Title: AP4S1, adaptor related protein complex 4 subunit sigma 1 in Sus scrofa

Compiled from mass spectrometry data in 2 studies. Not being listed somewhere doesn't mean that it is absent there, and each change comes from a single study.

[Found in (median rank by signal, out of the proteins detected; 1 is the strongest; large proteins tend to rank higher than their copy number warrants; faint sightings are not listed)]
• longissimus dorsi muscle [rank 2000 of 5100 (1 study)]
• pancreas [rank 4500 of 6900 (1 study)]

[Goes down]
• 6 months vs 0 months old, large-body Lijiang pigs, in longissimus dorsi muscle of large-body Lijiang pigs: 2.5× (n=3)